## MON1A MON1 homolog A, secretory trafficking associated in Sus scrofa

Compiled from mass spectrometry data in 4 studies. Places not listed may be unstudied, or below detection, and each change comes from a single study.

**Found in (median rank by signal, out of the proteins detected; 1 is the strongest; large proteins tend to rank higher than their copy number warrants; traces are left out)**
* lung [#430 of 6100 (1 study)]
* longissimus dorsi muscle [#580 of 5100 (1 study)]
* caudate nucleus [#880 of 5100 (1 study)]
* cerebral cortex [#1200 of 4600 (1 study)]
* pancreas [#1900 of 6900 (1 study)]

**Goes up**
* 6 months vs 0 months old, large-body Lijiang pigs [longissimus dorsi muscle of large-body Lijiang pigs]: 1.8× (n=3)
* 6 months vs 0 months old, small-body Lijiang pigs [longissimus dorsi muscle of small-body Lijiang pigs]: 2.5× (n=3)